**A0A4X1V7Z1 – Ig-like domain-containing protein, Sus scrofa**

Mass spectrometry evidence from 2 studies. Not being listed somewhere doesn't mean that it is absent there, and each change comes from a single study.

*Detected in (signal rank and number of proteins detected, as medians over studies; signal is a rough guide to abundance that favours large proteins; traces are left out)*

- pituitary gland [no. 2100 of 6400 (1 study)]

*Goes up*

- 240 days vs 60 days of age — backfat of Ningxiang barrow pigs — 2.3x (n=3)
- 360 days vs 60 days of age — backfat of Ningxiang barrow pigs — 3.3x (n=3)